Title: Gallus gallus Cellular retinoic acid-binding protein 1 (CRABP1)

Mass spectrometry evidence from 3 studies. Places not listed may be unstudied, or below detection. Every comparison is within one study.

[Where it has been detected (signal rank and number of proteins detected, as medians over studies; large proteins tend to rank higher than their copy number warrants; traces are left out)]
brain	#400 of 6300 (1 study)
bursa of Fabricius (Gallus gallus with Reticuloendotheliosis virus)	#970 of 5600 (1 study)
skeletal muscle	#460 of 1000 (1 study)